# ATXN7L2, Ataxin-7-like protein 2 in Homo sapiens

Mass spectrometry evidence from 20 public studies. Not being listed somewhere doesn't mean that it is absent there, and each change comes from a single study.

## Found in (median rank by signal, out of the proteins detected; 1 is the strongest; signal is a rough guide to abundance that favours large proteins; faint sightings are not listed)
• MO3.13 cells | no. 1000 of 1600 (1 study)
• D283 Med cells | no. 4200 of 9600 (1 study)
• mesenchymal stem cells | no. 4200 of 6300 (1 study)
• Merkel cell carcinoma xenograft tumor (Homo sapiens with Mus musculus) | no. 7200 of 11000 (1 study)
• SK-MEL-28 cells | no. 7300 of 11000 (1 study)
• HCT116 cells | no. 7500 of 11000 (1 study)

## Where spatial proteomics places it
• nucleus | NCI-H1568 cells, NCI-H1975 cells, NCI-H2009 cells, NCI-H727 cells, HEK293 cells
• high-density nucleosol, including ribosome | HCC827 cells, MCF7 cells, NCI-H322 cells, U251 cells

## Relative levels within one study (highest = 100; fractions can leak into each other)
• HCC38 cells 100, HCC1143 cells 69, SUM149PT cells 69, MDA-MB-157 cells 64, down to HCC1419 cells 55
• HCC1599 cells 100, HCC2157 cells 90, BT-549 cells 56, MDA-MB-468 cells 53, down to SUM185PE cells 39
• fractions of neural stem cells: nucleus 100, whole 23, cytosol 16

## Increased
• WEHI-092 (10 µM, 6 h) vs DMSO, in human DLD-1 colorectal cancer cells: quantified only in WEHI-092 6 h (n=5)
• WEHI-092 (6 h) vs DMSO, in human DLD-1 colorectal adenocarcinoma cells: quantified only in WEHI-092 6 h (n=5)
• day 3 of neuronal differentiation vs undifferentiated iPSCs, in human KOLF2.1J iPSCs differentiated into neurons in culture: 5.6x (n=5)
• day 7 of neuronal differentiation vs undifferentiated iPSCs, in human KOLF2.1J iPSCs differentiated into neurons in culture: 3.5x (n=5)
• CDS2 knockout vs control sgRNA, in human K562 leukemia cells: 1.6x (n=4)
• large cell neuroendocrine carcinoma vs adenocarcinoma, in early-stage non-small cell lung cancer tumours: 2x (n=10)
• MPP8 knockout vs non-targeting control, in human SK-N-BE2 neuroblastoma cells expressing Cas9: quantified only in MPP8 knockout (n=3)

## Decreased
• gefitinib (48 h) vs untreated, both with control siRNA, in human A431 epidermoid carcinoma cells: 1.4x (n=3)
• cysteine-free medium vs complete medium (24 h), in human HEK293T cells: 1.5x (n=4)
• IFN-γ (24 h) vs no IFN-γ, both with PTP4A1 siRNA, in human NCI-H1944 lung adenocarcinoma cells: 1.4x (n=3)
• IFN-γ (48 h) vs no IFN-γ, both with PTP4A1 siRNA, in human NCI-H1944 lung adenocarcinoma cells: 1.7x (n=3)
• compound T (48 h) vs DMSO, in human NCI-H660 cells: quantified only in H660 DMSO (n=3)

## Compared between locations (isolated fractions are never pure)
• nucleus vs whole cell input, in human neural stem cells: 3.7x higher (n=4)
• nucleus vs cytosol, in human neural stem cells: 4.8x higher (n=4)

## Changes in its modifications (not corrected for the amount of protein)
• K163 acetylation (Q5T6C5): MS-275 (3 µM, 24 h) vs untreated, in human HAP1 cells: 1.3x lower (n=3)